Chlorocebus sabaeus ADGRG6 – Adhesion G protein-coupled receptor G6

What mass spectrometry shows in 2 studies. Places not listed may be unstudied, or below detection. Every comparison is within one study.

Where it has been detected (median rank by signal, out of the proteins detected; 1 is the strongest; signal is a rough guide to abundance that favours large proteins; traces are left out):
COS-7 cells — #1700 of 7900 (1 study)
Vero E6 cells (Chlorocebus sabaeus with Severe acute respiratory syndrome coronavirus 2) — #2000 of 6100 (1 study)

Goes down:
SARS-CoV-2 infection (24 h) vs mock — Vero E6 African green monkey kidney cells — 1.4-fold (n=3)